## Sus scrofa E3 ubiquitin-protein ligase RNF5 (RNF5) [A5A8Y3]

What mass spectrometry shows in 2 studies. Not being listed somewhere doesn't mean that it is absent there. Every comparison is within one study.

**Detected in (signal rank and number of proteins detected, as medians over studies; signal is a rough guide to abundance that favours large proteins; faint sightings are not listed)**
- duodenum | rank 1200 of 3500 (1 study)
- jejunum | rank 1600 of 3500 (1 study)
- pancreas | rank 4400 of 6900 (1 study)